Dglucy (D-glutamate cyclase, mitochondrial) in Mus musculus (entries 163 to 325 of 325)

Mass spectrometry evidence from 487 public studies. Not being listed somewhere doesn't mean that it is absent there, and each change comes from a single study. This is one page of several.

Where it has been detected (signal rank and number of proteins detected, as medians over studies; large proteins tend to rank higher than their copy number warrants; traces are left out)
blood basophils — no. 2300 of 3700 (1 study)
activated B cells — no. 3400 of 7800 (2 studies, 2700 to 4000)
Paneth cells — no. 2600 of 4600 (1 study)
retina — no. 3200 of 6700 (4 studies, 2900 to 4800)
Paneth cells (Mus musculus with Salmonella enterica) — no. 2600 of 4600 (1 study)
glomerular endothelial cells — no. 2500 of 4000 (1 study)
forearm bone — no. 3200 of 6400 (1 study)
bone marrow — no. 3200 of 6200 (3 studies, 1300 to 4600)
pelvis — no. 3100 of 6100 (1 study)
spinal cord — no. 2400 of 3500 (3 studies, 1700 to 2600)
spleen B cells — no. 3200 of 5900 (2 studies, 2800 to 3500)
embryonic stem cells — no. 3400 of 6800 (4 studies, 2400 to 4100)
thymus — no. 3700 of 7900 (2 studies, 3200 to 4200)
ovary — no. 3500 of 6900 (2 studies, 3100 to 3900)
B16 cells — no. 3200 of 5600 (1 study)
lung neutrophils — no. 2800 of 4200 (1 study)
B cells — no. 3600 of 6800 (2 studies, 3500 to 3600)
cerebellum — no. 3400 of 6300 (4 studies, 2500 to 4000)
dorsal root ganglion — no. 3800 of 7900 (3 studies, 3500 to 4700)
immortalized macrophages — no. 3100 of 4900 (1 study)
N9 microglia — no. 3500 of 6300 (1 study)
B16-F10 cells — no. 3800 of 7400 (1 study)
calvaria — no. 3000 of 4600 (1 study)
femur — no. 3500 of 6200 (1 study)
bone marrow neutrophils — no. 2900 of 4200 (1 study)
neural retina — no. 3300 of 5300 (1 study)
prefrontal cortex — no. 3600 of 6300 (2 studies, 3300 to 4000)
lung tumor — no. 3400 of 5500 (1 study)
spinal cord stem cell cultures — no. 3300 of 4900 (1 study)
cerebral cortex — no. 3900 of 6800 (5 studies, 2500 to 4000)
blood progenitor cells — no. 4300 of 8300 (1 study)
MIN6 cells — no. 4400 of 8300 (1 study)
T cells — no. 4000 of 6800 (2 studies, 3800 to 4200)
mammary xenograft tumor (Homo sapiens with Mus musculus) — no. 4500 of 8100 (1 study)
sciatic nerve — no. 4300 of 7000 (3 studies, 3400 to 4400)
pluripotent stem cells — no. 4500 of 7000 (1 study)
MH22a cells — no. 4400 of 6300 (1 study)
primary neurons — no. 5500 of 9200 (1 study)

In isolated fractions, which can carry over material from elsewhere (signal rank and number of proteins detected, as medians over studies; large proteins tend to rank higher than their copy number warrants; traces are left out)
kidney, mitochondria — no. 180 of 1600 (1 study)
kidney, nuclear extract — no. 420 of 7200 (1 study)
kidney tubular epithelial cells, mitochondria — no. 190 of 1400 (1 study)
heart, mitochondria — no. 240 of 1300 (5 studies, 180 to 340)
small intestinal epithelial cells, membranes — no. 530 of 6400 (1 study)
brain endothelial cells, extracellular vesicles — no. 490 of 4900 (1 study)
liver, cytoplasm — no. 590 of 6600 (1 study)
primary myoblasts, cytoplasm — no. 460 of 3800 (1 study)
heart, membranes — no. 530 of 4900 (1 study)
bone marrow, membranes — no. 700 of 8500 (1 study)
brown adipose tissue, mitochondria — no. 520 of 4300 (1 study)
liver, nuclear extract — no. 700 of 6500 (1 study)
liver, mitochondria — no. 370 of 1600 (3 studies, 360 to 600)
skeletal muscle, mitochondria — no. 300 of 1000 (1 study)
gastrocnemius muscle, soluble fraction — no. 700 of 4300 (1 study)
intestinal organoids, mitochondria — no. 590 of 2700 (1 study)
primary hepatocytes, insoluble fraction — no. 580 of 2200 (1 study)
heart left ventricle, soluble fraction — no. 920 of 3800 (1 study)
C2C12 cells, cytoplasm — no. 1700 of 6900 (1 study)
bone marrow, cytoplasm — no. 1800 of 7300 (1 study)
cerebral cortex, synaptosomes — no. 2200 of 8100 (1 study)

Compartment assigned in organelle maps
mitochondrion — RAW264.7 cells

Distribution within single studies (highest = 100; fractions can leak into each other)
kidney mitochondria 100, heart mitochondria 19, liver mitochondria 17, brown adipose tissue mitochondria 8
kidney 100, liver 56, brain 43
kidney 100, lung 4, spleen 1, thymus 1
kidney 100, liver 40, brain 19
kidney 100, heart 66, skeletal muscle 31, subcutaneous white adipose tissue 30, down to bone marrow 7
dorsal spinal cord 100, sciatic nerve 86, dorsal root ganglion 51, paw skin 28
tectum 100, striatum 81, septum 75, olfactory bulb 66, down to cerebellum 45
fractions of 4T1 cells: 2800 g pellet 100, blebbisomes 61, large extracellular vesicles 33, motile vesicles 25, down to small extracellular vesicles 11

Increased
trametinib plus nintedanib (3 days) vs untreated [secreted proteins in concentrated culture supernatant of mouse 9091 pancreatic cancer cells]: 1.7× (n=3)
MYCi361 vs untreated, both activated [primary B cells from mouse lymph nodes]: 2× (n=3)
quizartinib (24 h) vs untreated [mouse Ba/F3 cells expressing FLT3-ITD with the insertion in the juxtamembrane domain]: 1.7× (n=4)
quizartinib (24 h) vs untreated [mouse Ba/F3 cells expressing FLT3-ITD with the insertion in the tyrosine kinase domain]: 1.6× (n=4)
GATA-2 -77 enhancer mutant vs wild type [FACS-sorted blood progenitor cells from mice]: 2× (n=3)
4 weeks vs 1 week of age [brain of C57BL/6J mice]: 2.2× (n=9)
T-cadherin siRNA vs control siRNA [C2C12 mouse myotubes]: 1.6× (n=4)
lysolecithin lesion at 7 dpi vs no injection [corpus callosum of mice]: 1.5× (n=4)
lysolecithin lesion at 14 dpi vs no injection [corpus callosum of mice]: 1.5× (n=5)
Wdr7 knockout vs control sgRNA [post-nuclear supernatant of doxycycline-induced Cas9 mouse embryonic fibroblasts]: 2.1× (n=4)
PD0325901 only (CHIR99021 withdrawn) for 3 days vs 2iL [mouse E14Tg2a embryonic stem cells]: 1.8× (n=3)
hypoxia (10% O2) 48 h vs normoxia [mouse HL-1 cardiomyocyte cells]: 5.4× (n=3)
day 4 neutrophils vs day 0 progenitors, control cells [neutrophils differentiated from mouse Hoxb8 cells for 4 days vs mouse Hoxb8 cell-derived progenitors, before differentiation]: 1.7× (n=3)
differentiated enterocyte-like state (Wnt inhibition with IWP-2) vs crypt-like state (Wnt stimulation with CHIR99021) [mini-gut organoids grown from mouse Lgr5+ intestinal stem cells in Matrigel]: 2.6× (n=3)
differentiated (Wnt inhibition, IWP-2) vs crypt-like (Wnt stimulation, CHIR99021) [mini-gut organoids grown in Matrigel from mouse Lgr5+ intestinal stem cells]: 2.6× (n=3)
4 weeks vs 1 week of age [kidney of C57BL/6J mice]: 7.8× (n=10)
Slc33a1 knockout with empty vector vs Slc33a1 cDNA add-back [Slc33a1 knockout KPK mouse lung cancer cells]: 1.4× (n=3)
AML1-ETO-driven vs MLL-AF9-driven leukemia [leukemia stem cell-enriched GFP+Kit+ bone marrow cells from mice transplanted with LSK cells transduced with an oncogene]: 4.4× (n=4)
4 weeks vs 1 week of age [liver of C57BL/6J mice]: 7.6× (n=10)
tirapazamine-resistant subline (kept in 5 µM tirapazamine) vs parental line [mouse MH22a hepatoma cells]: 3.5× (n=3)
valinomycin with oleic acid vs valinomycin alone [mouse NIH-3T3 fibroblasts]: quantified only in Valinomycin + oleic acid (n=3)
Erk1 R84H vs wild-type Erk1, day 3 [NIH3T3 mouse fibroblast stable clones expressing human Erk1]: 1.9× (n=3)
beta-cell Vps41 knockout vs floxed control [pancreatic islets of female mice]: 2.3× (n=3)
14-week-old vs 4-week-old females [sciatic nerve of C57BL/6J mice]: 1.7× (n=3)
4 weeks vs 1 week of age [spleen of C57BL/6J mice]: 2× (n=10)
cold (5 °C) vs thermoneutral (30 °C), 3 weeks [subcutaneous white adipose tissue of male C57BL/6J mice]: 1.5× (n=5)
pathogenic Th2 (TSLP + anti-GITR) vs classical Th2 polarisation, in HDAC1 knockout cells [in vitro polarised CD4+ T cells from spleen and lymph nodes of mice]: 1.7× (n=4)
high-fat diet vs control diet [visceral white adipose tissue of adult male C57BL/6 mice]: 1.9× (n=6)
high-fat diet in low responders vs control diet [visceral white adipose tissue of adult male C57BL/6 mice]: 1.8× (n=6)

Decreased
Lactobacillus reuteri lysate vs untreated, day 8 of differentiation [3T3-L1 adipocytes differentiated in culture]: 1.7× (n=4)
Myc knockout vs control [splenic follicular B cells from mice, sorted and activated in culture with anti-IgM and IL-4 for 24 h]: 2× (n=3)
LPS + IL-4 stimulation vs naive [primary B cells from mouse lymph nodes, activated in culture]: 2.1× (n=3)
activated vs naive [primary B cells from mouse lymph nodes]: 3.6× (n=3)
LPS and IL-4 (24 h) vs naive [CD19+ B cells sorted from lymph nodes of adult C57BL/6 mice]: 1.6× (n=3)
anti-IgM (40 h) vs naive [B cells purified from lymph nodes of adult C57BL/6 mice]: 4.7× (n=3)
anti-IgM + anti-CD40 (40 h) vs naive [B cells purified from lymph nodes of adult C57BL/6 mice]: 11× (n=3)
anti-IgM + anti-CD40 + IL-4 (40 h) vs naive [B cells purified from lymph nodes of adult C57BL/6 mice]: 4.7× (n=3)
anti-IgM + IL-4 (40 h) vs naive [B cells purified from lymph nodes of adult C57BL/6 mice]: 4× (n=3)
Compound 27 Elovl1 inhibitor (7 days) vs vehicle [membrane fraction of bone marrow cells from INR leukemic mice co-cultured with bone marrow endothelial cells]: 1.6× (n=3)
high-fat diet vs normal chow diet [interscapular brown adipose tissue of mice]: 1.7× (n=4)
12 weeks high-fat diet vs chow diet, in wild type [brown adipose tissue of mice]: 1.6× (n=4)
late G1 (high phospho-Rb) vs G0/early G1 (low phospho-Rb) [activated OT-1 CD8 T cells expanded in culture from mouse lymph nodes, fixed and sorted by cell cycle phase]: 1.6× (n=3)
CD3/CD28 stimulation for 48 h vs not stimulated, Foxk1 knockout [CD8+ T cells from wild-type mice]: 3.6× (n=4)
wild-type C. rodentium-attached cells (6 dpi) vs uninfected [EpCAM+ colonic epithelial cells sorted from distal colon of C57BL/6 mice]: 1.5× (n=3)
CRM12 C. rodentium-attached cells (6 dpi) vs uninfected [EpCAM+ colonic epithelial cells sorted from distal colon of C57BL/6 mice]: 1.3× (n=3)
48 h of epiblast-like cell induction vs untreated [mouse embryonic stem cells (E14TG2a) differentiated towards epiblast-like cells]: 2.4× (n=4)
72 h of epiblast-like cell induction vs untreated [mouse embryonic stem cells (E14TG2a) differentiated towards epiblast-like cells]: 5.2× (n=4)
4 weeks high-fat diet then 4 weeks chow vs 8 weeks regular chow [epididymal visceral white adipose tissue of mice]: 3.3× (n=5)
muscle-specific Taz knockout vs wild type, both on high-fat diet with fish oil [gastrocnemius muscle of adult male mice]: 1.6× (n=4)
Ssbp1 knockout vs control [ultrapure mitochondria isolated from hearts of 17-week-old mice]: 1.6× (n=5)
heterozygous Chchd10 mutant knock-in vs wild type [heart tissue of mice]: 1.3× (n=4)
cardiac-specific Cox10 knockout vs wild type [heart of young mice]: 1.8× (n=5)
TAC-induced heart failure vs sham [mitochondria isolated from hearts of adult mice]: 1.5× (n=5)
Polrmt knockout vs control [Percoll-purified mitochondria from hearts of mice]: 1.5× (n=9)
Tfam knockout vs control [Percoll-purified mitochondria from hearts of mice]: 2.1× (n=2)
Mterf4 knockout vs control [Percoll-purified mitochondria from hearts of mice]: 2× (n=4)
Lrpprc knockout vs control [Percoll-purified mitochondria from hearts of mice]: 2.6× (n=3)
Lrpprc knockout vs control at 7 weeks of age [Percoll-purified mitochondria from hearts of mice]: 1.6× (n=4)
AAV wild-type Rbm20 vs PBS, in wild-type mice [hearts of mice]: 1.9× (n=4)
Rbm20-R636Q homozygous (DCM) vs wild type, both given PBS [hearts of mice]: 1.6× (n=4)
desmin knock-out vs wild type [left ventricular cardiac tissue of six-month-old mice]: 2.2× (n=5)
Rbm20 P635L knock-in vs wild type [NP-40 soluble fraction of left ventricles of 14-17 week old mice]: 1.6× (n=6)
Rbm20 R636Q knock-in vs wild type [NP-40 soluble fraction of left ventricles of 14-17 week old mice]: 1.7× (n=6)
LPS (24 h) vs untreated, in Kdm5b knockout cells [immortalized adult-derived mouse microglial (IMG) cells]: 1.7× (n=3)
Pam3CSK4 priming then transfected Kdo2-lipid A vs untreated [immortalized bone-marrow-derived macrophages from mice]: 1.5× (n=3)
Pam3CSK4 priming then transfected lipid IVa vs untreated [immortalized bone-marrow-derived macrophages from mice]: 1.7× (n=3)
LPS (24 h) vs untreated, in MARCKS knockout cells [immortalized mouse macrophages with CRISPR MARCKS knockout]: 1.5× (n=3)
wild-type Citrobacter rodentium infection vs uninfected [intestinal epithelial cells isolated from the colon of mice]: 1.7× (n=2)
unilateral ureteral obstruction vs sham operation [kidney of adult mice]: 8.9× (n=5)
Slc6a6 (TauT) knockout vs wild type [Lin-negative leukemia stem cells sorted from spleens of leukemic mice]: 2.1× (n=5)
Apc/Smad4 intestinal cancer cachexia vs wild-type littermates, females [liver of C57BL/6N-background mice]: 1.3× (n=2)
Apc/Smad4 intestinal cancer cachexia vs wild-type littermates, males [liver of C57BL/6N-background mice]: 1.3× (n=2)
SEKI melanoma xenograft cachexia vs tumour-free controls, females [liver of BALB/c nude mice]: 1.4× (n=2)
Pkp2 conditional knockout vs control [right ventricle of mice]: 1.7× (n=5)

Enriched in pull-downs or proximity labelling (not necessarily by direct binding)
Twinkle-K320E-APEX2 vs empty vector [APEX2 proximity-labelling streptavidin pull-downs from mouse C2C12 myoblasts]: quantified only in K320E-APEX2 (n=3)
10 µM sterculic acid vs vehicle, both after 100 ng/mL LPS for 24 h [streptavidin pull-downs of biotin-tetrazine clicked proteins from mouse DC2.4 dendritic cells]: 2.7× (n=3)
photocatalyst CAT-S labeling vs no-catalyst control [streptavidin pull-downs of mitochondrial proximity-labeled proteins from dissociated kidney cells of healthy C57BL/6 mice]: 2.4× (n=3)
SSBP1 antibody vs PABPC1 antibody [antibody-guided proximity-labeling pull-downs from mouse RAW264.7 macrophage cells]: 2.8× (n=3)

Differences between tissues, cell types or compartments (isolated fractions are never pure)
MoVes vs small EVs [extracellular vesicles from mouse 4T1 breast cancer cells]: 2.5× higher (n=3)
MoVes vs large EVs [extracellular vesicles from mouse 4T1 breast cancer cells]: 1.5× lower (n=3)
distal vs proximal colon epithelium [Mus musculus]: 1.6× higher (n=4)
dorsal spinal cord vs dorsal root ganglia [Mus musculus]: 1.9× higher (n=6)
heart vs brown adipose tissue [Mus musculus mitochondria]: 2.4× higher (n=5)
kidney vs liver [Mus musculus mitochondria]: 5.5× higher (n=5)
kidney vs brain [Mus musculus]: 2.3× higher (n=2)
kidney vs brain [Mus musculus]: 5.1× higher (n=2)
kidney vs liver, ZT4 [Mus musculus nuclear extract]: 1.8× higher (n=3)
kidney vs liver, ZT7 [Mus musculus nuclear extract]: 3.1× higher (n=3)
kidney vs liver, ZT10 [Mus musculus nuclear extract]: 1.9× higher (n=3)
liver vs brain [Mus musculus]: 1.3× higher (n=2)
liver vs brain [Mus musculus]: 2.1× higher (n=2)
lung vs kidney [Mus musculus]: 25× lower (n=3)
lung vs liver, ZT7 [Mus musculus nuclear extract]: 3.7× lower (n=3)
lung vs liver, ZT10 [Mus musculus nuclear extract]: 9.6× lower (n=3)
right atrium vs right ventricle [heart tissue of mice]: 1.8× lower (n=3)